Title: Glycine max Xyloglucan endotransglucosylase/hydrolase (LOC100778237)

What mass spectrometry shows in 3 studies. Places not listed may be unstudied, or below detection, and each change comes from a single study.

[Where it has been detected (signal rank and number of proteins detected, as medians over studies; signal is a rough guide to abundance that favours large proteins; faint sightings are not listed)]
leaf (Glycine max with Tetranychus urticae): #490 of 840 (1 study)
leaf: #740 of 1300 (2 studies, 410 to 1100)
root: #3200 of 5500 (1 study)

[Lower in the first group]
roots including hypocotyl of 4-day-old soybean seedlings, flooding-tolerant mutant line; flooding (2 days) vs non-flooded, in mutant line: quantified only in Mutant control (n=3)